Lipids of diapausing versus non-diapausing Aedes albopictus eggs, positive-ion lipidomics

Short days experienced by Aedes albopictus mothers program their eggs to enter diapause, a state of developmental and metabolic arrest that allows the pharate larva to overwinter. Eggs from females reared under short-day (8 h light:16 h dark) and long-day (16 h light:8 h dark) photoperiods were frozen 11 days after laying. Their lipids were compared by reversed-phase LC-MS in positive ion mode.

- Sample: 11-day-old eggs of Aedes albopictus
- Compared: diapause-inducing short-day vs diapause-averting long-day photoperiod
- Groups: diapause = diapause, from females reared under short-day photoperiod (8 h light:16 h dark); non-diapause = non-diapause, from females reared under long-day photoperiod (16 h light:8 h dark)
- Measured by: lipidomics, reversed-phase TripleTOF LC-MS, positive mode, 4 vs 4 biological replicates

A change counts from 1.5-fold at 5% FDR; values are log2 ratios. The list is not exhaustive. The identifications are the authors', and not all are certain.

Of 160 compounds compared, 1 was higher and 6 lower in “diapause” than in “non-diapause”.

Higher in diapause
- PE P-36:1; +0.7, 4/4 agree

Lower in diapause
- LPE 20:5; -1.2, 4/4 agree
- LPC 20:3; -1.1, 4/4 agree
- LPC 18:2; -1.0, 4/4 agree
- LPC 18:0; -0.9, 4/4 agree
- LPC 16:0; -0.9, 4/4 agree
- LPC P-18:0; -0.8, 4/4 agree

The clearest difference is a group of lysophospholipids that are lower in diapausing eggs, including several lysophosphatidylcholines and a lysophosphatidylethanolamine. This could reflect slower phospholipid turnover by phospholipases during dormancy. One ether-linked phosphatidylethanolamine (PE P-36:1) is higher.